Proteins in extracellular vesicles from human second-trimester amniotic fluid [1-240 of 4811]

Extracellular vesicles were isolated by differential centrifugation, filtration and ultracentrifugation from amniotic fluid taken at amniocentesis between about 15 and 23 weeks of gestation. Amniotic fluid collects material shed by fetal skin, kidney, gut, lungs and membranes, so its vesicles and proteins report on several fetal organs. These amniocenteses were done for clinical reasons, after abnormal prenatal screening or ultrasound findings.

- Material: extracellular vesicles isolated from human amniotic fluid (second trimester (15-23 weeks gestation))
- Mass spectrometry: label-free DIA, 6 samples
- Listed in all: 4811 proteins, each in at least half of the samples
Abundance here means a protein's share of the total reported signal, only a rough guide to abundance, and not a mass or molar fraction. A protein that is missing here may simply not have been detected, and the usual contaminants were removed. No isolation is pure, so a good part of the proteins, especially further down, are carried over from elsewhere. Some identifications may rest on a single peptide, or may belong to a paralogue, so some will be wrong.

Fibronectin (FN1) [P02751]: 8.4%; Scavenger receptor cysteine-rich domain-containing protein DMBT1 (DMBT1) [Q9UGM3]: 6%; Immunoglobulin gamma-1 heavy chain (P0DOX5): 5.2%; Albumin (ALB) [P02768]: 4.1%; Galectin-3-binding protein (LGALS3BP) [Q08380]: 4.1%; Aminopeptidase N (ANPEP) [P15144]: 3.7%; Glutathione hydrolase 1 proenzyme (GGT1) [P19440]: 3.4%; Vitronectin (VTN) [P04004]: 3.1%; Clusterin (CLU) [P10909]: 2.1%; IgGFc-binding protein (FCGBP) [Q9Y6R7]: 2%; Meprin A subunit alpha (MEP1A) [Q16819]: 1.6%; Immunoglobulin kappa constant (IGKC) [P01834]: 1.4%.
Immunoglobulin kappa light chain (P0DOX7): 1.3%; Alpha-1-antitrypsin (SERPINA1) [P01009]: 1.2%; Apolipoprotein A-I (APOA1) [P02647]: 1.1%; Sucrase-isomaltase, intestinal (SI) [P14410]: 0.9%; Polyubiquitin-B (UBB/UBC) [P0CG47]: 0.83%; Integrin alpha-1 (ITGA1) [P56199]: 0.8%; Immunoglobulin lambda-1 light chain (P0DOX8): 0.79%; Alpha-2-macroglobulin (A2M) [P01023]: 0.77%; Ceruloplasmin (CP) [P00450]: 0.67%; Immunoglobulin heavy constant gamma 2 (IGHG2) [P01859]: 0.62%; Complement C3 (C3) [P01024]: 0.61%; Actin, cytoplasmic 1 (ACTB) [P60709]: 0.6%.
Dipeptidyl peptidase 4 (DPP4) [P27487]: 0.59%; Actin, alpha cardiac muscle 1 (ACTC1) [P68032]: 0.57%; Calcium-activated chloride channel regulator 1 (CLCA1) [A8K7I4]: 0.53%; Complement component C9 (C9) [P02748]: 0.52%; 5'-nucleotidase (NT5E) [P21589]: 0.5%; Serotransferrin (TF) [P02787]: 0.44%; Syntenin-1 (SDCBP) [O00560]: 0.43%; Lumican (LUM) [P51884]: 0.41%; Glia-derived nexin (SERPINE2) [P07093]: 0.35%; Xaa-Pro aminopeptidase 2 (XPNPEP2) [O43895]: 0.34%; Scavenger receptor class B member 1 (SCARB1) [Q8WTV0]: 0.33%; Protein FAM151A (FAM151A) [Q8WW52]: 0.27%.
Glyceraldehyde-3-phosphate dehydrogenase (GAPDH) [P04406]: 0.27%; Immunoglobulin lambda constant 2 (IGLC2/IGLC3) [P0DOY2]: 0.26%; Apolipoprotein B-100 (APOB) [P04114]: 0.26%; Annexin A13 (ANXA13) [P27216]: 0.26%; Mucin-13 (MUC13) [Q9H3R2]: 0.26%; Glutamate carboxypeptidase 2 (FOLH1) [Q04609]: 0.25%; Transforming growth factor-beta-induced protein ig-h3 (TGFBI) [Q15582]: 0.24%; Immunoglobulin heavy constant gamma 3 (IGHG3) [P01860]: 0.23%; Integrin beta-1 (ITGB1) [P05556]: 0.23%; Organic anion transporter 7 (SLC22A9) [Q8IVM8]: 0.23%; Annexin A1 (ANXA1) [P04083]: 0.22%; Sialic acid-binding Ig-like lectin 16 (SIGLEC16) [A6NMB1]: 0.22%.
Histone H4 (H4C1) [P62805]: 0.21%; Immunoglobulin heavy constant alpha 1 (IGHA1) [P01876]: 0.21%; Zinc finger protein 581 (ZNF581) [Q9P0T4]: 0.21%; Sulfhydryl oxidase 1 (QSOX1) [O00391]: 0.21%; Complement C4-A (C4A) [P0C0L4]: 0.2%; Protein AMBP (AMBP) [P02760]: 0.2%; Annexin A2 (ANXA2) [P07355]: 0.19%; Immunoglobulin kappa variable 3-20 (IGKV3-20) [P01619]: 0.19%; Immunoglobulin heavy constant alpha 2 (IGHA2) [P01877]: 0.18%; Glutathione S-transferase P (GSTP1) [P09211]: 0.18%; Sodium-dependent neutral amino acid transporter B(0)AT1 (SLC6A19) [Q695T7]: 0.18%; Fibrinogen gamma chain (FGG) [P02679]: 0.17%.
Zinc finger protein basonuclin-2 (BNC2) [Q6ZN30]: 0.16%; Complement C5 (C5) [P01031]: 0.16%; Apolipoprotein A-IV (APOA4) [P06727]: 0.16%; Immunoglobulin kappa variable 3D-11 (IGKV3D-11/IGKV3-11) [A0A0A0MRZ8]: 0.16%; Annexin A4 (ANXA4) [P09525]: 0.16%; Angiotensinogen (AGT) [P01019]: 0.16%; Radixin (RDX) [P35241]: 0.16%; Alpha-enolase (ENO1) [P06733]: 0.15%; Complement C1q subcomponent subunit C (C1QC) [P02747]: 0.15%; Immunoglobulin kappa variable 2D-29 (IGKV2D-29) [A0A075B6S2]: 0.15%; Apolipoprotein D (APOD) [P05090]: 0.15%; Apolipoprotein E (APOE) [P02649]: 0.14%.
Hemoglobin subunit gamma-2 (HBG2) [P69892]: 0.14%; Alpha-1-antichymotrypsin (SERPINA3) [P01011]: 0.14%; Phospholipid transfer protein (PLTP) [P55058]: 0.13%; Collagen alpha-1(VI) chain (COL6A1) [P12109]: 0.12%; Ferritin light chain (FTL) [P02792]: 0.12%; Mannosyl-oligosaccharide 1,2-alpha-mannosidase IA (MAN1A1) [P33908]: 0.12%; Prominin-1 (PROM1) [O43490]: 0.12%; Histone H2B type 1-O (H2BC17/H2BC3/H2BC21) [P23527]: 0.12%; Immunoglobulin kappa variable 4-1 (IGKV4-1) [P06312]: 0.12%; CD63 antigen (CD63) [P08962]: 0.12%; Developmentally-regulated GTP-binding protein 1 (DRG1) [Q9Y295]: 0.12%; Ras-related protein Rap-1b (RAP1B) [P61224]: 0.12%.
Pancreatic secretory granule membrane major glycoprotein GP2 (GP2) [P55259]: 0.12%; Tenascin-X (TNXB) [P22105]: 0.11%; Prothrombin (F2) [P00734]: 0.11%; Guanine nucleotide-binding protein subunit alpha-11 (GNA11) [P29992]: 0.11%; Angiotensin-converting enzyme 2 (ACE2) [Q9BYF1]: 0.11%; Basement membrane-specific heparan sulfate proteoglycan core protein (HSPG2) [P98160]: 0.11%; Olfactomedin-4 (OLFM4) [Q6UX06]: 0.11%; Plasma protease C1 inhibitor (SERPING1) [P05155]: 0.11%; Phosphoglycerate kinase 1 (PGK1) [P00558]: 0.11%; Lactadherin (MFGE8) [Q08431]: 0.11%; Plasminogen (PLG) [P00747]: 0.1%; Fibrinogen beta chain (FGB) [P02675]: 0.1%.
Pyruvate kinase PKM (PKM) [P14618]: 0.1%; Heat shock 70 kDa protein 1A (HSPA1A/HSPA1B) [P0DMV8]: 0.1%; ADP-ribosylation factor 1 (ARF1) [P84077]: 0.099%; Immunoglobulin heavy variable 3-30 (IGHV3-30/IGHV3-30-3/IGHV3-30-5) [P01768]: 0.098%; Profilin-1 (PFN1) [P07737]: 0.098%; G-protein coupled receptor family C group 5 member C (GPRC5C) [Q9NQ84]: 0.096%; Laminin subunit gamma-1 (LAMC1) [P11047]: 0.096%; Immunoglobulin heavy variable 3-7 (IGHV3-7) [P01780]: 0.096%; Ly6/PLAUR domain-containing protein 2 (LYPD2) [Q6UXB3]: 0.095%; Mucin-5AC (MUC5AC) [P98088]: 0.095%; Arrestin domain-containing protein 1 (ARRDC1) [Q8N5I2]: 0.094%; Heat shock cognate 71 kDa protein (HSPA8) [P11142]: 0.094%.
Ezrin (EZR) [P15311]: 0.094%; Fibrinogen alpha chain (FGA) [P02671]: 0.093%; Pyruvate kinase PKLR (PKLR) [P30613]: 0.092%; 14-3-3 protein zeta/delta (YWHAZ) [P63104]: 0.09%; Immunoglobulin heavy constant gamma 4 (IGHG4) [P01861]: 0.09%; Chloride intracellular channel protein 1 (CLIC1) [O00299]: 0.088%; 14-3-3 protein beta/alpha (YWHAB) [P31946]: 0.088%; Immunoglobulin lambda variable 1-47 (IGLV1-47) [P01700]: 0.088%; Immunoglobulin superfamily member 1 (IGSF1) [Q8N6C5]: 0.087%; CD9 antigen (CD9) [P21926]: 0.085%; Carboxypeptidase M (CPM) [P14384]: 0.084%; EH domain-containing protein 1 (EHD1) [Q9H4M9]: 0.083%.
Complement component C8 beta chain (C8B) [P07358]: 0.083%; Protein-glutamine gamma-glutamyltransferase 2 (TGM2) [P21980]: 0.082%; Transthyretin (TTR) [P02766]: 0.082%; Na(+)/H(+) exchange regulatory cofactor NHE-RF3 (PDZK1) [Q5T2W1]: 0.079%; Histone H3.1 (H3C1/H3-4/H3C15) [P68431]: 0.078%; Retinoic acid-induced protein 3 (GPRC5A) [Q8NFJ5]: 0.078%; Glutamyl aminopeptidase (ENPEP) [Q07075]: 0.078%; Serum paraoxonase/arylesterase 1 (PON1) [P27169]: 0.078%; Complement component C7 (C7) [P10643]: 0.078%; Syntenin-2 (SDCBP2) [Q9H190]: 0.077%; Glutathione S-transferase omega-1 (GSTO1) [P78417]: 0.076%; Inter-alpha-trypsin inhibitor heavy chain H2 (ITIH2) [P19823]: 0.076%.
L-lactate dehydrogenase A chain (LDHA) [P00338]: 0.075%; CDK-activating kinase assembly factor MAT1 (MNAT1) [P51948]: 0.073%; Laminin subunit beta-1 (LAMB1) [P07942]: 0.072%; Protein S100-A11 (S100A11) [P31949]: 0.072%; Heat shock protein HSP 90-alpha (HSP90AA1) [P07900]: 0.072%; Choline transporter-like protein 4 (SLC44A4) [Q53GD3]: 0.072%; Tetraspanin-8 (TSPAN8) [P19075]: 0.072%; Immunoglobulin kappa variable 3-15 (IGKV3-15) [P01624]: 0.071%; Na(+)/H(+) exchange regulatory cofactor NHE-RF1 (NHERF1) [O14745]: 0.071%; Complement component C8 gamma chain (C8G) [P07360]: 0.071%; Programmed cell death 6-interacting protein (PDCD6IP) [Q8WUM4]: 0.07%; Thrombospondin-1 (THBS1) [P07996]: 0.069%.
Interleukin-1 receptor accessory protein (IL1RAP) [Q9NPH3]: 0.069%; Complement component C6 (C6) [P13671]: 0.069%; Apolipoprotein A-II (APOA2) [P02652]: 0.069%; Histone H2A type 1 (H2AC11/H2AC18/H2AC12/…) [P0C0S8]: 0.068%; Elongation factor 1-alpha 1 (EEF1A1/EEF1A1P5) [P68104]: 0.068%; Extracellular matrix protein 1 (ECM1) [Q16610]: 0.067%; Annexin A5 (ANXA5) [P08758]: 0.067%; Heat shock protein 75 kDa, mitochondrial (TRAP1) [Q12931]: 0.066%; BPI fold-containing family A member 1 (BPIFA1) [Q9NP55]: 0.066%; Metalloproteinase inhibitor 1 (TIMP1) [P01033]: 0.066%; Tubulin alpha-1B chain (TUBA1B/TUBA1C) [P68363]: 0.065%; Epidermal growth factor receptor kinase substrate 8-like protein 2 (EPS8L2) [Q9H6S3]: 0.065%.
Proteasome subunit alpha type-7 (PSMA7) [O14818]: 0.065%; EH domain-containing protein 4 (EHD4) [Q9H223]: 0.064%; Guanine nucleotide-binding protein subunit beta-4 (GNB4) [Q9HAV0]: 0.064%; Fibulin-1 (FBLN1) [P23142]: 0.064%; Histone H2B type 1-K (H2BC12) [O60814]: 0.064%; G-protein coupled receptor family C group 5 member B (GPRC5B) [Q9NZH0]: 0.064%; Insulin-like growth factor-binding protein 1 (IGFBP1) [P08833]: 0.061%; Transitional endoplasmic reticulum ATPase (VCP) [P55072]: 0.061%; Carboxypeptidase B2 (CPB2) [Q96IY4]: 0.06%; Fibulin-2 (FBLN2) [P98095]: 0.06%; Serine protease HTRA3 (HTRA3) [P83110]: 0.059%; Claudin-6 (CLDN6) [P56747]: 0.059%.
Macrophage migration inhibitory factor (MIF) [P14174]: 0.058%; Retinol-binding protein 2 (RBP2) [P50120]: 0.057%; Dipeptidase 1 (DPEP1) [P16444]: 0.056%; Thrombospondin-4 (THBS4) [P35443]: 0.056%; Gelsolin (GSN) [P06396]: 0.056%; IST1 homolog (IST1) [P53990]: 0.056%; Peptidyl-prolyl cis-trans isomerase A (PPIA) [P62937]: 0.055%; Laminin subunit alpha-2 (LAMA2) [P24043]: 0.055%; Elongation factor 2 (EEF2) [P13639]: 0.055%; Complement C1q subcomponent subunit B (C1QB) [P02746]: 0.055%; Guanine nucleotide-binding protein G(I)/G(S)/G(T) subunit beta-2 (GNB2) [P62879]: 0.055%; Spondin-2 (SPON2) [Q9BUD6]: 0.055%.
Immunoglobulin superfamily containing leucine-rich repeat protein (ISLR) [O14498]: 0.055%; Mucin-1 (MUC1) [P15941]: 0.054%; Tumor susceptibility gene 101 protein (TSG101) [Q99816]: 0.054%; Programmed cell death protein 6 (PDCD6) [O75340]: 0.054%; Annexin A11 (ANXA11) [P50995]: 0.052%; Protein lifeguard 3 (TMBIM1) [Q969X1]: 0.052%; Platelet glycoprotein 4 (CD36) [P16671]: 0.052%; Mucin-5B (MUC5B) [Q9HC84]: 0.052%; Small integral membrane protein 22 (SMIM22) [K7EJ46]: 0.051%; Inter-alpha-trypsin inhibitor heavy chain H4 (ITIH4) [Q14624]: 0.051%; Microfibril-associated glycoprotein 4 (MFAP4) [P55083]: 0.051%; Hemopexin (HPX) [P02790]: 0.051%.
Coagulation factor X (F10) [P00742]: 0.05%; CD59 glycoprotein (CD59) [P13987]: 0.05%; Collagen alpha-1(XII) chain (COL12A1) [Q99715]: 0.05%; Procollagen-lysine,2-oxoglutarate 5-dioxygenase 1 (PLOD1) [Q02809]: 0.049%; Collagen alpha-1(XV) chain (COL15A1) [P39059]: 0.048%; Tubulin beta-4B chain (TUBB4B) [P68371]: 0.048%; Fetuin-B (FETUB) [Q9UGM5]: 0.047%; Neprilysin (MME) [P08473]: 0.047%; Insulin-like growth factor-binding protein complex acid labile subunit (IGFALS) [P35858]: 0.047%; Myosin-9 (MYH9) [P35579]: 0.047%; Glycodelin (PAEP) [P09466]: 0.046%; Cofilin-1 (CFL1) [P23528]: 0.046%.
EH domain-containing protein 3 (EHD3) [Q9NZN3]: 0.046%; 2'-5'-oligoadenylate synthase-like protein (OASL) [Q15646]: 0.046%; Fatty acid-binding protein, liver (FABP1) [P07148]: 0.045%; Ras-related C3 botulinum toxin substrate 1 (RAC1) [P63000]: 0.045%; Heparin cofactor 2 (SERPIND1) [P05546]: 0.044%; Heat shock protein beta-1 (HSPB1) [P04792]: 0.044%; Mimecan (OGN) [P20774]: 0.044%; NPC1-like intracellular cholesterol transporter 1 (NPC1L1) [Q9UHC9]: 0.044%; Cell surface hyaluronidase CEMIP2 (CEMIP2) [Q9UHN6]: 0.044%; Galectin-3 (LGALS3) [P17931]: 0.044%; Neutral alpha-glucosidase AB (GANAB) [Q14697]: 0.044%; Heat shock protein HSP 90-beta (HSP90AB1) [P08238]: 0.044%.
Cubilin (CUBN) [O60494]: 0.043%; Solute carrier family 2, facilitated glucose transporter member 1 (SLC2A1) [P11166]: 0.043%; Proteasome subunit beta type-6 (PSMB6) [P28072]: 0.042%; Insulin-like growth factor-binding protein 3 (IGFBP3) [P17936]: 0.042%; Proteasome subunit beta type-2 (PSMB2) [P49721]: 0.042%; Beta-hexosaminidase subunit beta (HEXB) [P07686]: 0.041%; Decorin (DCN) [P07585]: 0.041%; Antithrombin-III (SERPINC1) [P01008]: 0.041%; Ras-related protein Rab-7a (RAB7A) [P51149]: 0.041%; Ras-related protein Rab-11A (RAB11A) [P62491]: 0.041%; Rab GDP dissociation inhibitor beta (GDI2) [P50395]: 0.041%; Glutathione peroxidase 3 (GPX3) [P22352]: 0.04%.
Chymotrypsin-like elastase family member 3A (CELA3A) [P09093]: 0.039%; Ferritin heavy chain (FTH1) [P02794]: 0.039%; Nicastrin (NCSTN) [Q92542]: 0.039%; Small integral membrane protein 24 (SMIM24) [O75264]: 0.039%; Proteasome subunit alpha type-6 (PSMA6) [P60900]: 0.039%; Complement component C8 alpha chain (C8A) [P07357]: 0.039%; Sushi domain-containing protein 2 (SUSD2) [Q9UGT4]: 0.039%; Complement C1q subcomponent subunit A (C1QA) [P02745]: 0.039%; ADP-ribosyl cyclase/cyclic ADP-ribose hydrolase 2 (BST1) [Q10588]: 0.039%; Immunoglobulin kappa variable 1D-33 (IGKV1D-33/IGKV1-33) [P01593]: 0.039%; Fructose-bisphosphate aldolase A (ALDOA) [P04075]: 0.038%; Angiotensin-converting enzyme (ACE) [P12821]: 0.037%.

Values are each protein's share of the total signal, not absolute amounts. Soluble fluid proteins such as fibronectin, albumin, immunoglobulins and fetal hemoglobin gamma chain rank high, which is typical of vesicle preparations from a protein-rich body fluid where abundant soluble proteins co-isolate. Brush-border enzymes of the fetal intestine and kidney, including aminopeptidase N, meprin A, sucrase-isomaltase and gamma-glutamyltransferase, are also prominent, consistent with intestinal material reaching mid-gestation amniotic fluid. Because the samples come from clinically indicated procedures, they may not fully represent uncomplicated pregnancies.